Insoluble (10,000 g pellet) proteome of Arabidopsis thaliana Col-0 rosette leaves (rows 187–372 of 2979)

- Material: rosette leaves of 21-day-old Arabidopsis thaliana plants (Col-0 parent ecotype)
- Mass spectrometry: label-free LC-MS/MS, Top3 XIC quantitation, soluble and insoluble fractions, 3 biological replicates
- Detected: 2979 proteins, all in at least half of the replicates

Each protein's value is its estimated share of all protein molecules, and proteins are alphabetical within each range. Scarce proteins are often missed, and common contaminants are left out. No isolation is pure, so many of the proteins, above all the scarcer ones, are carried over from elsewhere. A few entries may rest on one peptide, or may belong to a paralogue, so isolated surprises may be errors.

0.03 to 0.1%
Gene,Protein,Known location
AOR,"NADPH-dependent alkenal/one oxidoreductase, chloroplastic",plastid and chloroplast
At1g52740,Probable histone H2A variant 3,nucleus and chromosome
At1g57720,Probable elongation factor 1-gamma 2,
At2g44920,"Thylakoid lumenal 15 kDa protein 1, chloroplastic",plastid and chloroplast
At3g15360,"Thioredoxin M4, chloroplastic",plastid and chloroplast
At3g58610,"Ketol-acid reductoisomerase, chloroplastic",plastid and chloroplast
atpE,"ATP synthase epsilon chain, chloroplastic",plastid and chloroplast
CHLI1,"Magnesium-chelatase subunit ChlI-1, chloroplastic",plastid and chloroplast
CICDH,Cytosolic isocitrate dehydrogenase [NADP],cytoplasm and cytosol
CPX1,"Coproporphyrinogen-III oxidase 1, chloroplastic",plastid and chloroplast
CURT1A,"Protein CURVATURE THYLAKOID 1A, chloroplastic",plastid and chloroplast
ENODL2,Early nodulin-like protein 2,cell membrane
FBA5,"Fructose-bisphosphate aldolase 5, cytosolic",cytoplasm and cytosol
FTSH8,"ATP-dependent zinc metalloprotease FTSH 8, chloroplastic",plastid and chloroplast
GRF1,14-3-3-like protein GF14 chi,nucleus and cytoplasm
HSP70-6,"Heat shock 70 kDa protein 6, chloroplastic",plastid and chloroplast
HSP90-5,"Heat shock protein 90-5, chloroplastic",plastid and chloroplast
JAL35,Jacalin-related lectin 35,
METK3,S-adenosylmethionine synthase 3,cytoplasm
NDK1,Nucleoside diphosphate kinase 1,peroxisome and nucleus
PCAP1,Plasma membrane-associated cation-binding protein 1,cell membrane and cytoplasm
PGK3,"Phosphoglycerate kinase 3, cytosolic",cytoplasm
PIP2-2,Aquaporin PIP2-2,cell membrane
RIDA,"Reactive Intermediate Deaminase A, chloroplastic",plastid and chloroplast
RPI3,"Probable ribose-5-phosphate isomerase 3, chloroplastic",plastid and chloroplast
RPL1,Large ribosomal subunit protein uL1c,plastid and chloroplast
RPL10,Large ribosomal subunit protein uL10c,plastid and chloroplast
RPL11,Large ribosomal subunit protein uL11c,plastid and chloroplast
RPL15,Large ribosomal subunit protein uL15c,plastid and chloroplast
RPL18C,Large ribosomal subunit protein eL18x,
RPL24,Large ribosomal subunit protein uL24c,plastid and chloroplast
RPL28A,Large ribosomal subunit protein eL28z,cytoplasm and nucleus
RPL7B,Large ribosomal subunit protein uL30y,
RPS20A,Small ribosomal subunit protein uS10z/uS10x,
RPS2C,Small ribosomal subunit protein uS5x,
RPSaA,Small ribosomal subunit protein uS2z,cytoplasm
SHM4,Serine hydroxymethyltransferase 4,cytoplasm
TIF3A1,Eukaryotic translation initiation factor 3 subunit A,cytoplasm
TIF3B1,Eukaryotic translation initiation factor 3 subunit B,cytoplasm
TOC33,"Translocase of chloroplast 33, chloroplastic",plastid and chloroplast
TRX3,Thioredoxin H3,cytoplasm
VDAC1,Mitochondrial outer membrane protein porin 1,mitochondrion

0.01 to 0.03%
Symbol,Name,Known location
ABC1K8,"Protein ACTIVITY OF BC1 COMPLEX KINASE 8, chloroplastic",plastid and chloroplast
ACBP6,Acyl-CoA-binding domain-containing protein 6,cytoplasm and cell membrane
ACO1,Aconitate hydratase 1,cytoplasm and mitochondrion
ACO3,"Aconitate hydratase 3, mitochondrial",mitochondrion and cytoplasm
ACR11,ACT domain-containing protein ACR11,plastid and chloroplast
ADG2,"Glucose-1-phosphate adenylyltransferase large subunit 1, chloroplastic",plastid and chloroplast
AHA1,"ATPase 1, plasma membrane-type",cell membrane
AKR2A,Ankyrin repeat domain-containing protein 2A,cytoplasm and nucleus
ALA9,Putative phospholipid-transporting ATPase 9,membrane
ALDH11A3,NADP-dependent glyceraldehyde-3-phosphate dehydrogenase,cytoplasm
APS1,"Glucose-1-phosphate adenylyltransferase small subunit, chloroplastic",plastid and chloroplast
ASP3,"Aspartate aminotransferase 3, chloroplastic",plastid and chloroplast
ASP5,"Aspartate aminotransferase, chloroplastic",plastid and chloroplast
At1g29670,GDSL esterase/lipase At1g29670,secreted
At1g53240,"Malate dehydrogenase 1, mitochondrial",mitochondrion
At1g68590,Small ribosomal subunit protein cS23z,plastid and chloroplast
At2g20420,"Succinate--CoA ligase [ADP-forming] subunit beta, mitochondrial",mitochondrion
At2g21870,"Probable ATP synthase 24 kDa subunit, mitochondrial",mitochondrion
At2g33210,"Chaperonin CPN60-like 1, mitochondrial",mitochondrion
At3g47520,"Malate dehydrogenase, chloroplastic",plastid and chloroplast
At4g02530,"Thylakoid lumenal 16.5 kDa protein, chloroplastic",plastid and chloroplast
At4g18030,Probable methyltransferase PMT14,Golgi
At4g34450,Coatomer subunit gamma,cytoplasm and Golgi
At5g19510,Elongation factor 1-beta 2,
At5g28840,"GDP-mannose 3,5-epimerase",
At5g58330,"Malate dehydrogenase [NADP], chloroplastic",plastid and chloroplast
At5g59870,Probable histone H2A.7,nucleus and chromosome
At5g65350,Histone H3-like 5,nucleus and chromosome
AVP1,Pyrophosphate-energized vacuolar membrane proton pump 1,vacuole and endosome membrane
BAG7,BAG family molecular chaperone regulator 7,endoplasmic reticulum
BCA4,Beta carbonic anhydrase 4,cell membrane
BRN1,RNA-binding protein BRN1,cytoplasm
CAC2,"Biotin carboxylase, chloroplastic",plastid and chloroplast
CAC3,"Acetyl-coenzyme A carboxylase carboxyl transferase subunit alpha, chloroplastic",plastid and chloroplast
CAD9,Probable cinnamyl alcohol dehydrogenase 9,
CALS10,Callose synthase 10,cell membrane
CARB,"Carbamoyl phosphate synthase arginine-specific large chain, chloroplastic",plastid and chloroplast
CBF5,H/ACA ribonucleoprotein complex subunit 4,nucleus and nucleolus
CHLH,"Magnesium-chelatase subunit ChlH, chloroplastic",plastid and chloroplast
CHLM,"Magnesium protoporphyrin IX methyltransferase, chloroplastic",plastid and chloroplast
COR15B,"Protein COLD-REGULATED 15B, chloroplastic",plastid and chloroplast
CP12-1,"Calvin cycle protein CP12-1, chloroplastic",plastid and chloroplast
CP12-2,"Calvin cycle protein CP12-2, chloroplastic",plastid and chloroplast
CPN60B1,"Chaperonin 60 subunit beta 1, chloroplastic",plastid and chloroplast
CSD2,"Superoxide dismutase [Cu-Zn] 2, chloroplastic",plastid and chloroplast
CYFBP,"Fructose-1,6-bisphosphatase, cytosolic",cytoplasm and nucleus
CYP18-3,Peptidyl-prolyl cis-trans isomerase CYP18-3,cytoplasm
CYP19-1,Peptidyl-prolyl cis-trans isomerase CYP19-1,cytoplasm
CYP38,"Peptidyl-prolyl cis-trans isomerase CYP38, chloroplastic",plastid and chloroplast
CYP74A,"Allene oxide synthase, chloroplastic",plastid and chloroplast
CYSC1,"Bifunctional L-3-cyanoalanine synthase/cysteine synthase C1, mitochondrial",mitochondrion
DBP,Remorin,
DHAR3,"Glutathione S-transferase DHAR3, chloroplastic",plastid and chloroplast
DPE2,4-alpha-glucanotransferase DPE2,cytoplasm and cytosol
DTC,Mitochondrial dicarboxylate/tricarboxylate transporter DTC,mitochondrion
EFTS,"Elongation factor Ts, mitochondrial",mitochondrion
ELF5A-2,Eukaryotic translation initiation factor 5A-2,cytoplasm and nucleus
EXLA1,Expansin-like A1,membrane
FBA6,"Fructose-bisphosphate aldolase 6, cytosolic",cytoplasm and cytosol
FDC2,"Ferredoxin C 2, chloroplastic",plastid and chloroplast
FLU,"Protein FLUORESCENT IN BLUE LIGHT, chloroplastic",plastid and chloroplast
FTSH1,"ATP-dependent zinc metalloprotease FTSH 1, chloroplastic",plastid and chloroplast
GDH3,"Glycine cleavage system H protein 3, mitochondrial",mitochondrion
GLX1,Lactoylglutathione lyase GLX1,
GLYK,"D-glycerate 3-kinase, chloroplastic",plastid and chloroplast
GSA2,"Glutamate-1-semialdehyde 2,1-aminomutase 2, chloroplastic",plastid and chloroplast
GSTF8,"Glutathione S-transferase F8, chloroplastic",plastid and chloroplast
GSTU19,Glutathione S-transferase U19,cytoplasm and cytosol
GWD1,"Alpha-glucan water dikinase 1, chloroplastic",plastid and chloroplast
HEME2,"Uroporphyrinogen decarboxylase 2, chloroplastic",plastid and chloroplast
HSP70-3,Heat shock 70 kDa protein 3,cytoplasm and nucleus
HSP70-7,"Heat shock 70 kDa protein 7, chloroplastic",plastid and chloroplast
HSP90-7,Endoplasmin homolog,endoplasmic reticulum
HTR4,Histone H3.3,nucleus and chromosome
KIN2,Stress-induced protein KIN2,
LHCB4.3,"Chlorophyll a-b binding protein CP29.3, chloroplastic",plastid and chloroplast
LPD1,"Dihydrolipoyl dehydrogenase 1, mitochondrial",mitochondrion
MDAR5,"Monodehydroascorbate reductase, chloroplastic/mitochondrial",plastid and chloroplast
MDH1,"Malate dehydrogenase 1, cytoplasmic",cytoplasm
MET1,"Protein MET1, chloroplastic",plastid and chloroplast
METK4,S-adenosylmethionine synthase 4,cytoplasm
MPPbeta,"Probable mitochondrial-processing peptidase subunit beta, mitochondrial",mitochondrion
MPT3,"Mitochondrial phosphate carrier protein 3, mitochondrial",mitochondrion
MTHFR1,Methylenetetrahydrofolate reductase (NADH) 1,
NBP35,Cytosolic Fe-S cluster assembly factor NBP35,cytoplasm
NIT1,Nitrilase 1,
OASA1,Cysteine synthase 1,cytoplasm
OASB,"Cysteine synthase, chloroplastic/chromoplastic",plastid and chloroplast
OMT1,Flavone 3'-O-methyltransferase 1,cytoplasm and nucleus
PAP6,"Plastid-lipid-associated protein 6, chloroplastic",plastid and chloroplast
PATL1,Patellin-1,membrane and cytoplasm
PDX11,Pyridoxal 5'-phosphate synthase subunit PDX1.1,cytoplasm
PDX13,Pyridoxal 5'-phosphate synthase subunit PDX1.3,cytoplasm and cell membrane
petB,Cytochrome b6,plastid and chloroplast
PORC,"Protochlorophyllide reductase C, chloroplastic",plastid and chloroplast
PPH1,Protein phosphatase 2C 57,membrane and plastid
PREP1,"Presequence protease 1, chloroplastic/mitochondrial",plastid and chloroplast
PSAE2,"Photosystem I reaction center subunit IV B, chloroplastic",plastid and chloroplast
PSRP2,Small ribosomal subunit protein cS22,plastid and chloroplast
PURA,"Adenylosuccinate synthetase, chloroplastic",plastid and chloroplast
PVA12,Vesicle-associated protein 1-2,endoplasmic reticulum
PVA22,Vesicle-associated protein 2-2,endoplasmic reticulum
RAN1,GTP-binding nuclear protein Ran-1,nucleus
RBG8,Glycine-rich RNA-binding protein 8,cytoplasm and nucleus
REC2,Protein REDUCED CHLOROPLAST COVERAGE 2,nucleus and cytoplasm
RGGC,RGG repeats nuclear RNA binding protein C,nucleus and cytoplasm
RPL10A,Large ribosomal subunit protein uL16z,cytoplasm and nucleus
RPL13,Large ribosomal subunit protein uL13c,plastid and chloroplast
RPL14B,Large ribosomal subunit protein eL14y,
RPL18AB,Large ribosomal subunit protein eL20y,
RPL19A,Large ribosomal subunit protein eL19x,
rpl2-A,Large ribosomal subunit protein uL2cz/uL2cy,plastid and chloroplast
RPL21A,Large ribosomal subunit protein eL21z/eL21y,
RPL27,Large ribosomal subunit protein bL27c,plastid and chloroplast
RPL31,Large ribosomal subunit protein bL31c,plastid and chloroplast
RPL4A,Large ribosomal subunit protein uL4z,
RPL4D,Large ribosomal subunit protein uL4y,
RPL6,Large ribosomal subunit protein uL6c,plastid and chloroplast
RPS10,Small ribosomal subunit protein uS10c,plastid and chloroplast
RPS11A,Small ribosomal subunit protein uS17z,cytoplasm
RPS13,Small ribosomal subunit protein uS13c,plastid and chloroplast
RPS16-1,Small ribosomal subunit protein bS16cy,plastid and chloroplast
RPS17,Small ribosomal subunit protein uS17c,plastid and chloroplast
RPS20,Small ribosomal subunit protein bS20c,plastid and chloroplast
RPS20B,Small ribosomal subunit protein uS10y,
rps4,Small ribosomal subunit protein uS4c,plastid and chloroplast
RPS6A,Small ribosomal subunit protein eS6z,
RPS6B,Small ribosomal subunit protein eS6y,
rps7-A,Small ribosomal subunit protein uS7cz/uS7cy,plastid and chloroplast
rps8,Small ribosomal subunit protein uS8c,plastid and chloroplast
RRF,"Ribosome-recycling factor, chloroplastic",plastid and chloroplast
SEC221,25.3 kDa vesicle transport protein SEC22-1,Golgi and endoplasmic reticulum
SIR,"Assimilatory sulfite reductase (ferredoxin), chloroplastic",plastid and chloroplast
SSU1,3-isopropylmalate dehydratase small subunit 1,plastid and chloroplast
STR4,"Rhodanese-like domain-containing protein 4, chloroplastic",plastid and chloroplast
THRRS,"Threonine--tRNA ligase, mitochondrial 1",mitochondrion and cytoplasm
TIC62,"Protein TIC 62, chloroplastic",plastid and chloroplast
TIP1-1,Aquaporin TIP1-1,vacuole
TIP1-2,Aquaporin TIP1-2,vacuole
TL20.3,"Thylakoid lumenal protein TL20.3, chloroplastic",plastid and chloroplast
TRXM2,"Thioredoxin M2, chloroplastic",plastid and chloroplast
UGP2,UTP--glucose-1-phosphate uridylyltransferase 2,cytoplasm
WIN1,"Acetylornithine aminotransferase, chloroplastic/mitochondrial",plastid and chloroplast
YchF1,Obg-like ATPase 1,cytoplasm and cytosol